## EARP and GARP complex-interacting protein 1 (EIPR1) in Macaca fascicularis

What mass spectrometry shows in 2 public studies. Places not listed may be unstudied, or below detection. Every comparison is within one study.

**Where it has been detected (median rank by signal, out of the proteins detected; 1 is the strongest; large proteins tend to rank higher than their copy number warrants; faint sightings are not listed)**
  cerebral cortex [rank 1800 of 5300 (1 study)]
  spinal cord [rank 2300 of 5200 (1 study)]

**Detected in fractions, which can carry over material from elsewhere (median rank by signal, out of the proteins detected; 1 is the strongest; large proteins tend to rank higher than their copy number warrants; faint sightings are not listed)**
  cerebral cortex, synaptosomes [rank 1100 of 7900 (1 study)]